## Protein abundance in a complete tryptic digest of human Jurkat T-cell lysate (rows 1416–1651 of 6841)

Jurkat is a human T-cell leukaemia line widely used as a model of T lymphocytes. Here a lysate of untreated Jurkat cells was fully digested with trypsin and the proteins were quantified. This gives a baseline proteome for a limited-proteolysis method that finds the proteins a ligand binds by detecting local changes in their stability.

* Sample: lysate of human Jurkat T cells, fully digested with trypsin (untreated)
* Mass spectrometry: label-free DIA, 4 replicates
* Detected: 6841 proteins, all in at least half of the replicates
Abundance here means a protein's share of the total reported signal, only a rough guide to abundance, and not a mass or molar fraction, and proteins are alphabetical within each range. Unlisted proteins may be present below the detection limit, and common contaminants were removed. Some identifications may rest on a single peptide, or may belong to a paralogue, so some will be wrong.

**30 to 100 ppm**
* AASDHPPT (L-aminoadipate-semialdehyde dehydrogenase-phosphopantetheinyl transferase)
* ABCF1 (ATP-binding cassette sub-family F member 1)
* ACOT13 (Acyl-coenzyme A thioesterase 13)
* ACTR10 (Actin-related protein 10)
* ADISSP (Adipose-secreted signaling protein)
* ADK (Adenosine kinase)
* AFG2A (ATPase family gene 2 protein homolog A)
* ANXA4 (Annexin A4)
* AP1M1 (AP-1 complex subunit mu-1)
* AP2S1 (AP-2 complex subunit sigma)
* APPL1 (DCC-interacting protein 13-alpha)
* AQR (RNA helicase aquarius)
* ARF4 (ADP-ribosylation factor 4)
* ARF5 (ADP-ribosylation factor 5)
* ARFIP1 (Arfaptin-1)
* ARHGAP17 (Rho GTPase-activating protein 17)
* ARL8A (ADP-ribosylation factor-like protein 8A)
* ARMT1 (Damage-control phosphatase ARMT1)
* ARRB2 (Beta-arrestin-2)
* ATP2A2 (Sarcoplasmic/endoplasmic reticulum calcium ATPase 2)
* ATP5F1C (ATP synthase F(1) complex subunit gamma, mitochondrial)
* ATP5F1D (ATP synthase F(1) complex subunit delta, mitochondrial)
* ATP5PO (ATP synthase peripheral stalk subunit OSCP, mitochondrial)
* BAG2 (BAG family molecular chaperone regulator 2)
* BRD4 (Bromodomain-containing protein 4)
* BRIX1 (Ribosome biogenesis protein BRX1 homolog)
* CA8 (Carbonic anhydrase-related protein)
* CCDC124 (Coiled-coil domain-containing protein 124)
* CCDC6 (Coiled-coil domain-containing protein 6)
* CCDC93 (Coiled-coil domain-containing protein 93)
* CDK9 (Cyclin-dependent kinase 9)
* CEP170B (Centrosomal protein of 170 kDa protein B)
* CHD3 (Chromodomain-helicase-DNA-binding protein 3)
* CHLSN (Protein cholesin)
* CHMP2A (Charged multivesicular body protein 2a)
* CHRAC1 (Chromatin accessibility complex protein 1)
* CMTR1 (Cap-specific mRNA (nucleoside-2'-O-)-methyltransferase 1)
* CNP (2',3'-cyclic-nucleotide 3'-phosphodiesterase)
* CNTNAP4 (Contactin-associated protein-like 4)
* COMMD2 (COMM domain-containing protein 2)
* CORO7 (Coronin-7)
* COX4I1 (Cytochrome c oxidase subunit 4 isoform 1, mitochondrial)
* CPPED1 (Serine/threonine-protein phosphatase CPPED1)
* CPSF3 (Cleavage and polyadenylation specificity factor subunit 3)
* CRBN (Protein cereblon)
* CSDE1 (Cold shock domain-containing protein E1)
* CSNK2A2 (Casein kinase II subunit alpha')
* CSTF1 (Cleavage stimulation factor subunit 1)
* CSTF3 (Cleavage stimulation factor subunit 3)
* CUL3 (Cullin-3)
* CUL4A (Cullin-4A)
* CUTC (Copper homeostasis protein cutC homolog)
* DCTPP1 (dCTP pyrophosphatase 1)
* DCUN1D1 (DCN1-like protein 1)
* DDX18 (ATP-dependent RNA helicase DDX18)
* DGKA (Diacylglycerol kinase alpha)
* DIABLO (Diablo IAP-binding mitochondrial protein)
* DLST (Dihydrolipoyllysine-residue succinyltransferase component of 2-oxoglutarate dehydrogenase complex, mitochondrial)
* DNMT1 (DNA (cytosine-5)-methyltransferase 1)
* DNPEP (Aspartyl aminopeptidase)
* DYNC1LI1 (Cytoplasmic dynein 1 light intermediate chain 1)
* EDF1 (Endothelial differentiation-related factor 1)
* EFL1 (Elongation factor-like GTPase 1)
* EPDR1 (Mammalian ependymin-related protein 1)
* ERAP1 (Endoplasmic reticulum aminopeptidase 1)
* ETFA (Electron transfer flavoprotein subunit alpha, mitochondrial)
* EXOSC5 (Exosome complex component RRP46)
* EXOSC6 (Exosome complex component MTR3)
* EXOSC9 (Exosome complex component RRP45)
* FBXO22 (F-box only protein 22)
* FHIP2A (FHF complex subunit HOOK interacting protein 2A)
* FKBP2 (Peptidyl-prolyl cis-trans isomerase FKBP2)
* FNBP1 (Formin-binding protein 1)
* G3BP2 (Ras GTPase-activating protein-binding protein 2)
* GAA (Lysosomal alpha-glucosidase)
* GABARAPL2 (Gamma-aminobutyric acid receptor-associated protein-like 2)
* GALE (UDP-glucose 4-epimerase)
* GAR1 (H/ACA ribonucleoprotein complex subunit 1)
* GCN1 (Stalled ribosome sensor GCN1)
* GINS1 (DNA replication complex GINS protein PSF1)
* GINS2 (DNA replication complex GINS protein PSF2)
* GIPC3 (PDZ domain-containing protein GIPC3)
* GLB1 (Beta-galactosidase)
* GLRX5 (Glutaredoxin-related protein 5, mitochondrial)
* GMFB (Glia maturation factor beta)
* GMPPA (Mannose-1-phosphate guanylyltransferase regulatory subunit alpha)
* GNE (Bifunctional UDP-N-acetylglucosamine 2-epimerase/N-acetylmannosamine kinase)
* GNG5 (Guanine nucleotide-binding protein G(I)/G(S)/G(O) subunit gamma-5)
* GOLGA4 (Golgin subfamily A member 4)
* GON7 (EKC/KEOPS complex subunit GON7)
* GPX1 (Glutathione peroxidase 1)
* GRAP2 (GRB2-related adapter protein 2)
* GRWD1 (Glutamate-rich WD repeat-containing protein 1)
* GSK3B (Glycogen synthase kinase-3 beta)
* GSTM2 (Glutathione S-transferase Mu 2)
* GTF2A2 (Transcription initiation factor IIA subunit 2)
* GTF2F1 (General transcription factor IIF subunit 1)
* GTF2F2 (General transcription factor IIF subunit 2)
* GTPBP1 (GTP-binding protein 1)
* GYS1 (Glycogen [starch] synthase, muscle)
* HADHB (Trifunctional enzyme subunit beta, mitochondrial)
* HBS1L (HBS1-like protein)
* HGH1 (Protein HGH1 homolog)
* HINT2 (Adenosine 5'-monophosphoramidase HINT2)
* HMGCS1 (Hydroxymethylglutaryl-CoA synthase, cytoplasmic)
* HTT (Huntingtin)
* IARS2 (Isoleucine--tRNA ligase, mitochondrial)
* IGF2BP1 (Insulin-like growth factor 2 mRNA-binding protein 1)
* INTS9 (Integrator complex subunit 9)
* ISOC2 (Isochorismatase domain-containing protein 2)
* JUP (Junction plakoglobin)
* KIF11 (Kinesin-like protein KIF11)
* KLC1 (Kinesin light chain 1)
* KLC4 (Kinesin light chain 4)
* KPNA3 (Importin subunit alpha-4)
* LAMP1 (Lysosome-associated membrane glycoprotein 1)
* LSM14A (Protein LSM14 homolog A)
* LUC7L (Putative RNA-binding protein Luc7-like 1)
* LYPLA2 (Acyl-protein thioesterase 2)
* LZTFL1 (Leucine zipper transcription factor-like protein 1)
* MAP2K2 (Dual specificity mitogen-activated protein kinase kinase 2)
* MARCKSL1 (MARCKS-related protein)
* MESD (LRP chaperone MESD)
* MICOS13 (MICOS complex subunit MIC13)
* MKI67 (Proliferation marker protein Ki-67)
* MOV10 (Helicase MOV-10)
* MPI (Mannose-6-phosphate isomerase)
* MRE11 (Double-strand break repair protein MRE11)
* MTOR (Serine/threonine-protein kinase mTOR)
* MYCBP (c-Myc-binding protein)
* NAGK (N-acetyl-D-glucosamine kinase)
* NCAPD2 (Condensin complex subunit 1)
* NCAPH (Condensin complex subunit 2)
* NCK1 (SH2/SH3 adapter protein NCK1)
* NELFB (Negative elongation factor B)
* NHP2 (H/ACA ribonucleoprotein complex subunit 2)
* NIP7 (60S ribosome subunit biogenesis protein NIP7 homolog)
* NSUN5 (28S rRNA (cytosine-C(5))-methyltransferase)
* NT5C (5'(3')-deoxyribonucleotidase, cytosolic type)
* NT5C2 (Cytosolic purine 5'-nucleotidase)
* NUDT2 (Bis(5'-nucleosyl)-tetraphosphatase [asymmetrical])
* NUMA1 (Nuclear mitotic apparatus protein 1)
* NUP43 (Nucleoporin Nup43)
* NUP62 (Nuclear pore glycoprotein p62)
* NUP93 (Nuclear pore complex protein Nup93)
* OTUD6B (Deubiquitinase OTUD6B)
* OVGP1 (Oviduct-specific glycoprotein)
* PAAF1 (Proteasomal ATPase-associated factor 1)
* PAPSS2 (Bifunctional 3'-phosphoadenosine 5'-phosphosulfate synthase 2)
* PDCL3 (Phosducin-like protein 3)
* PDE6D (Retinal rod rhodopsin-sensitive cGMP 3',5'-cyclic phosphodiesterase subunit delta)
* PDXK (Pyridoxal kinase)
* PEPD (Xaa-Pro dipeptidase)
* PIKFYVE (1-phosphatidylinositol 3-phosphate 5-kinase)
* PISD (Phosphatidylserine decarboxylase proenzyme, mitochondrial)
* PITPNA (Phosphatidylinositol transfer protein alpha isoform)
* PLAA (Phospholipase A-2-activating protein)
* PLCG1 (1-phosphatidylinositol 4,5-bisphosphate phosphodiesterase gamma-1)
* PLS1 (Plastin-1)
* PMM2 (Phosphomannomutase 2)
* POLE3 (DNA polymerase epsilon subunit 3)
* POLR1C (DNA-directed RNA polymerases I and III subunit RPAC1)
* POLR2B (DNA-directed RNA polymerase II subunit RPB2)
* POLR2H (DNA-directed RNA polymerases I, II, and III subunit RPABC3)
* PPCS (Phosphopantothenate--cysteine ligase)
* PPIL3 (Peptidyl-prolyl cis-trans isomerase-like 3)
* PPM1A (Protein phosphatase 1A)
* PPM1F (Protein phosphatase 1F)
* PPP1R12A (Protein phosphatase 1 regulatory subunit 12A)
* PPP3CA (Protein phosphatase 3 catalytic subunit alpha)
* PPP6C (Serine/threonine-protein phosphatase 6 catalytic subunit)
* PPP6R1 (Serine/threonine-protein phosphatase 6 regulatory subunit 1)
* PPT1 (Palmitoyl-protein thioesterase 1)
* PRKAA1 (5'-AMP-activated protein kinase catalytic subunit alpha-1)
* PRKAG1 (5'-AMP-activated protein kinase subunit gamma-1)
* PRKAR2A (cAMP-dependent protein kinase type II-alpha regulatory subunit)
* PSMB9 (Proteasome subunit beta type-9)
* PYGB (Glycogen phosphorylase, brain form)
* QTRT1 (Queuine tRNA-ribosyltransferase catalytic subunit 1)
* RAB2A (Ras-related protein Rab-2A)
* RAB5C (Ras-related protein Rab-5C)
* RAD21 (Double-strand-break repair protein rad21 homolog)
* RALA (Ras-related protein Ral-A)
* RANGAP1 (Ran GTPase-activating protein 1)
* RASAL3 (RAS protein activator like-3)
* RBBP5 (Retinoblastoma-binding protein 5)
* RBM10 (RNA-binding protein 10)
* RBM17 (Splicing factor 45)
* RBM25 (RNA-binding protein 25)
* RNF181 (E3 ubiquitin-protein ligase RNF181)
* RNF31 (E3 ubiquitin-protein ligase RNF31)
* ROCK1 (Rho-associated protein kinase 1)
* RPL21 (Large ribosomal subunit protein eL21)
* SAFB2 (Scaffold attachment factor B2)
* SART1 (U4/U6.U5 tri-snRNP-associated protein 1)
* SBDS (Ribosome maturation protein SBDS)
* SCAMP3 (Secretory carrier-associated membrane protein 3)
* SEC22B (Vesicle-trafficking protein SEC22b)
* SEPTIN1 (Septin-1)
* SFXN1 (Sideroflexin-1)
* SLC2A1 (Solute carrier family 2, facilitated glucose transporter member 1)
* SLC7A1 (High affinity cationic amino acid transporter 1)
* SNF8 (Vacuolar-sorting protein SNF8)
* SNX12 (Sorting nexin-12)
* SPAG7 (Sperm-associated antigen 7)
* SPN (Leukosialin)
* SPR (Sepiapterin reductase)
* STAT3 (Signal transducer and activator of transcription 3)
* STK24 (Serine/threonine-protein kinase 24)
* SUCLG2 (Succinate--CoA ligase [GDP-forming] subunit beta, mitochondrial)
* SUMF2 (Inactive C-alpha-formylglycine-generating enzyme 2)
* TBCD (Tubulin-specific chaperone D)
* TIMM44 (Mitochondrial import inner membrane translocase subunit TIM44)
* TNKS (Poly [ADP-ribose] polymerase tankyrase-1)
* TNPO2 (Transportin-2)
* TOMM34 (Mitochondrial import receptor subunit TOM34)
* TP53RK (EKC/KEOPS complex subunit TP53RK)
* TRAPPC3 (Trafficking protein particle complex subunit 3)
* TRIM25 (E3 ubiquitin/ISG15 ligase TRIM25)
* TROAP (Tastin)
* TSR1 (Pre-rRNA-processing protein TSR1 homolog)
* TUBGCP2 (Gamma-tubulin complex component 2)
* TUBGCP3 (Gamma-tubulin complex component 3)
* UBE2A (Ubiquitin-conjugating enzyme E2 A)
* UBR1 (E3 ubiquitin-protein ligase UBR1)
* UROD (Uroporphyrinogen decarboxylase)
* USP34 (Ubiquitin carboxyl-terminal hydrolase 34)
* VAV3 (Guanine nucleotide exchange factor VAV3)
* VDAC3 (Non-selective voltage-gated ion channel VDAC3)
* VPS13C (Intermembrane lipid transfer protein VPS13C)
* VPS37B (Vacuolar protein sorting-associated protein 37B)
* WDR17 (WD repeat-containing protein 17)
* WIPF1 (WAS/WASL-interacting protein family member 1)
* WRNIP1 (ATPase WRNIP1)
* XRCC1 (DNA repair protein XRCC1)
* YKT6 (Synaptobrevin homolog YKT6)